# At1g75210, Cytosolic IMP-GMP specific 5-nucleotidase, putative in Arabidopsis thaliana

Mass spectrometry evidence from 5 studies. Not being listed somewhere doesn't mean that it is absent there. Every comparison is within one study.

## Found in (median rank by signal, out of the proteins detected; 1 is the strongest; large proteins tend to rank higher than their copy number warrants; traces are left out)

- leaf: rank 2700 of 4300 (1 study)
- seed: rank 4400 of 7800 (1 study)
- seedling: rank 4000 of 5800 (1 study)
- whole plant: rank 5200 of 7600 (2 studies, 3400 to 7100)

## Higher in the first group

- Arabidopsis thaliana Col-0 plants | carbon starvation vs control with carbon | 2.4-fold (n=4)
- Arabidopsis thaliana plants | nitrogen starvation vs control with nitrogen, in atg5 knockout | 3.2-fold (n=4)
- Arabidopsis thaliana plants | nitrogen starvation vs control with nitrogen, in atg7 knockout | 5.3-fold (n=4)
- Arabidopsis thaliana plants | carbon starvation vs control with carbon, in atg8 nine-gene mutant | 2-fold (n=4)